== BT_1507, DUF4988 domain-containing protein in Bacteroides thetaiotaomicron [Q8A7L7] ==

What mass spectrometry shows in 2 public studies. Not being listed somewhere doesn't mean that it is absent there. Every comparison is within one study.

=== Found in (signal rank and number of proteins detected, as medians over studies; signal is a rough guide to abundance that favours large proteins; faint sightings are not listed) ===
• cultured cells: no. 1300 of 2200 (1 study)

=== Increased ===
• glucose-6-phosphate dehydrogenase (BT1221) deletion vs wild type [outer membrane vesicles from cultures of Bacteroides thetaiotaomicron VPI-5482]: 3.4-fold (n=5)
• BT1221 (G6PDH) deletion vs wild type [whole cells of Bacteroides thetaiotaomicron VPI-5482]: 1.7-fold (n=6)
• rokA (glucokinase) deletion vs wild type [whole cells of Bacteroides thetaiotaomicron VPI-5482]: 2.4-fold (n=5)